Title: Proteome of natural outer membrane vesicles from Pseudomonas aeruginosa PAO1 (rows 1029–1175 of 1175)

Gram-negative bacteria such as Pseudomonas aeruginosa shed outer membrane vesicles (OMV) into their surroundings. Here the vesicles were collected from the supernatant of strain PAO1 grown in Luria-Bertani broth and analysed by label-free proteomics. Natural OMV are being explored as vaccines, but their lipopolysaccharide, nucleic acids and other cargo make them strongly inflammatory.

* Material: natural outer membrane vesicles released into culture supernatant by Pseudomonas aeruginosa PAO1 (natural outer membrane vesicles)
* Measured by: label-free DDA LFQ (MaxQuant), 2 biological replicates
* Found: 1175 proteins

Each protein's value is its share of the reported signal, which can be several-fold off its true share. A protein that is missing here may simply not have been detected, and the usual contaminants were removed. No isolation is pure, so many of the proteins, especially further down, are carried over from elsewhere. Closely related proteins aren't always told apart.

Gene,Description,Share (ppm),Seen in
dauB,NAD(P)H-dependent anabolic L-arginine dehydrogenase DauB,4.5,1/2
ccpA,Cytochrome c551 peroxidase,4.5,1/2
PA2552,3-sulfinopropanoyl-CoA desulfinase,4.4,1/2
PA1579,Uncharacterized protein PA1579,4.4,1/2
pmrA,Response regulator protein PmrA,4.4,1/2
cysNC,Bifunctional enzyme CysN/CysC,4.4,1/2
acnA,Aconitate hydratase A,4.4,1/2
rimO,Ribosomal protein uS12 methylthiotransferase RimO,4.4,1/2
PA3659,Probable aminotransferase,4.3,1/2
PA2820,Uncharacterized protein,4.3,1/2
polA,DNA polymerase I,4.3,1/2
tsaC,Threonylcarbamoyl-AMP synthase,4.2,1/2
spuE,Spermidine-binding periplasmic protein SpuE,4.2,1/2
waaC,Lipopolysaccharide heptosyltransferase 1,4.2,1/2
PA3836,ABC transporter substrate-binding protein,4.2,1/2
argS,Arginine--tRNA ligase,4.2,1/2
PA3853,Chloramphenicol acetyltransferase,4.2,1/2
lpxH,"UDP-2,3-diacylglucosamine hydrolase",4.2,1/2
pheA,Bifunctional chorismate mutase/prephenate dehydratase,4.1,1/2
lgt,Phosphatidylglycerol--prolipoprotein diacylglyceryl transferase,4.1,1/2
ileS,Isoleucine--tRNA ligase,4.1,1/2
nadE,NH(3)-dependent NAD(+) synthetase,4.1,1/2
uvrD,DNA helicase II,4.1,1/2
edd,Phosphogluconate dehydratase,4.1,1/2
gacS,histidine kinase,4.1,1/2
PA2667,MvaT DNA-binding domain-containing protein,4,1/2
mutY,Adenine DNA glycosylase,4,1/2
pslI,PslI,4,1/2
PA2789,Transmembrane protein,4,1/2
aotM,Histidine/lysine/arginine/ornithine transport system permease protein HisM,4,1/2
PA4686,Chromosome partitioning protein ParA,3.9,1/2
PA3695,Serine aminopeptidase S33 domain-containing protein,3.9,1/2
PA3022,MOSC domain-containing protein,3.9,1/2
wbpK,Probable NAD-dependent epimerase/dehydratase WbpK,3.8,1/2
PA3649,Putative zinc metalloprotease PA3649,3.8,1/2
mucB,Sigma factor AlgU regulatory protein MucB,3.7,1/2
fruI,phosphoenolpyruvate--protein phosphotransferase,3.7,1/2
soj,Chromosome partitioning protein Soj,3.7,1/2
roxR,RoxR,3.6,1/2
pyrH,Uridylate kinase,3.6,1/2
hisS,Histidine--tRNA ligase,3.5,1/2
PA0660,Uncharacterized protein,3.5,1/2
PA0305,Penicillin acylase family protein,3.5,1/2
PA4323,DUF58 domain-containing protein,3.4,1/2
ribB,"3,4-dihydroxy-2-butanone 4-phosphate synthase",3.4,1/2
cysW,Sulfate transport system permease protein CysW,3.4,1/2
PA3972,Probable acyl-CoA dehydrogenase,3.3,1/2
miaA,tRNA dimethylallyltransferase,3.3,1/2
hemF,Oxygen-dependent coproporphyrinogen-III oxidase,3.3,1/2
PA0469,PPM-type phosphatase domain-containing protein,3.3,1/2
PA2110,Carboxyltransferase domain-containing protein,3.3,1/2
PA4375,Probable Resistance-Nodulation-Cell Division (RND) efflux transporter,3.2,1/2
PA4631,NAD-dependent epimerase/dehydratase domain-containing protein,3.2,1/2
ychF,Ribosome-binding ATPase YchF,3.1,1/2
PA2858,ABC3 transporter permease C-terminal domain-containing protein,3.1,1/2
PA1807,ABC-type dipeptide transporter,3.1,1/2
PA2541,Probable CDP-alcohol phosphatidyltransferase,3.1,1/2
PA4792,GP-PDE domain-containing protein,3.1,1/2
PA4656,TIGR01777 family protein,3.1,1/2
oxyR,OxyR,3,1/2
obg,GTPase Obg,3,1/2
valS,Valine--tRNA ligase,3,1/2
PA1600,Probable cytochrome c,2.9,1/2
algA,Alginate biosynthesis protein AlgA,2.9,1/2
PA0758,HDOD domain-containing protein,2.8,1/2
ackA,Acetate kinase,2.8,1/2
PA2725,Probable chaperone,2.8,1/2
PA0429,Nucleotide-diphospho-sugar transferase,2.8,1/2
glyQ,Glycine--tRNA ligase alpha subunit,2.8,1/2
PA3606,tRNA-uridine aminocarboxypropyltransferase,2.7,1/2
tgt,Queuine tRNA-ribosyltransferase,2.7,1/2
PA3203,"Translation initiation factor 2 (IF-2, GTPase)",2.7,1/2
PA3271,histidine kinase,2.7,1/2
PA0317,D-2-hydroxyglutarate dehydrogenase,2.6,1/2
motC,MotC,2.6,1/2
gshB,Glutathione synthetase,2.6,1/2
coaC,Coenzyme A biosynthesis bifunctional protein CoaBC,2.5,1/2
prfC,Peptide chain release factor 3,2.5,1/2
ppx,Exopolyphosphatase,2.5,1/2
PA4991,Probable FAD-dependent oxidoreductase PA4991,2.5,1/2
cds1,L-cysteine desulfhydrase Cds1,2.4,1/2
hemA,Glutamyl-tRNA reductase,2.4,1/2
PA3481,Iron-sulfur cluster carrier protein,2.3,1/2
PA1513,Urate oxidase N-terminal domain-containing protein,2.3,1/2
pgk,Phosphoglycerate kinase,2.3,1/2
fbp,"Fructose-1,6-bisphosphatase class 1",2.3,1/2
lasI,Acyl-homoserine-lactone synthase,2.3,1/2
PA1127,Probable oxidoreductase,2.2,1/2
ladS,histidine kinase,2.2,1/2
PA1829,Aminoglycoside phosphotransferase domain-containing protein,2.2,1/2
PA1340,Glutamate/aspartate import permease protein GltK,2.2,1/2
PA3238,Uncharacterized protein,2.1,1/2
tonB3,TonB3,2.1,1/2
alkA,DNA-3-methyladenine glycosylase II,2.1,1/2
pilT,Type IV pilus retractation ATPase PilT,2.1,1/2
PA4502,Probable binding protein component of ABC transporter,2.1,1/2
mcpB,Methyl-accepting chemotaxis protein McpB,2,1/2
algR,Positive alginate biosynthesis regulatory protein,2,1/2
speA,"2,3-dihydroxy-2,3-dihydro-p-cumate dehydrogenase",2,1/2
PA4772,D-lactate dehydrogenase (cytochrome),2,1/2
fpvR,FpvR,2,1/2
PA1941,Cytochrome c domain-containing protein,1.9,1/2
thrB,Homoserine kinase,1.8,1/2
PA2524,Sensor protein,1.8,1/2
pilM,Type IV pilus inner membrane component PilM,1.8,1/2
PA4879,AsmA domain-containing protein,1.7,1/2
spuI,Probable glutamine synthetase,1.7,1/2
pmpR,Transcriptional regulatory protein PmpR,1.6,1/2
lpxB,Lipid-A-disaccharide synthase,1.5,1/2
PA1442,Flagellar protein FliL,1.5,1/2
PA3679,Cytochrome P450,1.5,1/2
PA3728,AAA family ATPase,1.5,1/2
gbuR,GbuR,1.4,1/2
PA1549,Probable cation-transporting P-type ATPase,1.4,1/2
PA0072,Uncharacterized protein,1.3,1/2
carA,Carbamoyl phosphate synthase small chain,1.3,1/2
PA0549,Uncharacterized protein,1.3,1/2
selD,"Selenide, water dikinase",1.3,1/2
cmk,Cytidylate kinase,1.2,1/2
PA3661,Lipoprotein,1.2,1/2
cheB1,Protein-glutamate methylesterase/protein-glutamine glutaminase 1,1.2,1/2
PA1458,Chemotaxis protein CheA,1.2,1/2
tatB,Sec-independent protein translocase protein TatB,1.1,1/2
PA3212,Probable ATP-binding component of ABC transporter,1.1,1/2
pslC,"dTDP-Rha:alpha-D-Gal-diphosphoundecaprenol alpha-1,3-rhamnosyltransferase",1.1,1/2
dctP,C4-dicarboxylate-binding periplasmic protein DctP,1.1,1/2
hpd,4-hydroxyphenylpyruvate dioxygenase,1.1,1/2
hisC2,Histidinol-phosphate aminotransferase 2,1,1/2
phoU,Phosphate-specific transport system accessory protein PhoU homolog,0.99,1/2
PA0335,Histidinol-phosphatase,0.96,1/2
PA3787,M23 family metallopeptidase,0.94,1/2
PA4705,Haem-binding uptake Tiki superfamily ChaN domain-containing protein,0.93,1/2
PA1940,catalase,0.86,1/2
PA1745,Lipoprotein,0.82,1/2
prtN,Transcription regulatory protein PrtN,0.79,1/2
PA0506,3-methylmercaptopropionyl-CoA dehydrogenase,0.78,1/2
PA5518,Probable potassium efflux transporter,0.74,1/2
PA4496,Probable binding protein component of ABC transporter,0.73,1/2
ribF,Riboflavin biosynthesis protein,0.71,1/2
PA4319,Stage II sporulation protein M,0.68,1/2
tatC,Sec-independent protein translocase protein TatC,0.66,1/2
trkA,Trk system potassium uptake protein TrkA,0.65,1/2
PA1339,Amino acid ABC transporter ATP binding protein,0.58,1/2
PA3079,SSD domain-containing protein,0.57,1/2
PA3925,Probable acyl-CoA thiolase,0.53,1/2
ptsP,phosphoenolpyruvate--protein phosphotransferase,0.48,1/2
eddA,"Extracelullar DNA degradation protein, EddA",0.45,1/2